Homo sapiens ITPRIPL1 (Inositol 1,4,5-trisphosphate receptor-interacting protein-like 1) [Q6GPH6]

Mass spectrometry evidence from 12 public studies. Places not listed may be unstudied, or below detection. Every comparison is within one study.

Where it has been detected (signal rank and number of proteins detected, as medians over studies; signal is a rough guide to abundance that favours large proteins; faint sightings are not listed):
- sperm	no. 2700 of 6800 (2 studies, 2000 to 3400)
- HEK293 cells	no. 4600 of 7000 (1 study)
- CD4+ T cells	no. 5000 of 7700 (1 study)
- D283 Med cells	no. 6500 of 9600 (1 study)

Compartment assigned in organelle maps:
- endoplasmic reticulum (UniProt gives cell membrane)	HEK293 cells

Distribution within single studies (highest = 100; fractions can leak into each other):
- fractions of HEK293T cells: REEP5-positive ER membrane vesicles 100, microsomes 10, whole 5

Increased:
- 3D culture vs 2D adherent culture, control shGFP cells, in human A673 Ewing sarcoma cells: 1.4-fold (n=3)
- CB093 (24 h) vs DMSO, in human HCT-116 colon cancer cells: 2.3-fold (n=4)

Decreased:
- DMAG-17 (3 days) vs untreated, in proliferative early-passage human IMR90 lung fibroblasts: quantified only in untreated (n=3)
- differentiation for 10 days vs undifferentiated, wild type, in human SH-SY5Y neuroblastoma cells: quantified only in WT undifferentiated (n=3)

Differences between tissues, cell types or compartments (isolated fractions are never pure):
- membrane/organelle fraction vs cytosol, resting cells, in Homo sapiens CD4+ T cells: 2-fold higher (n=3)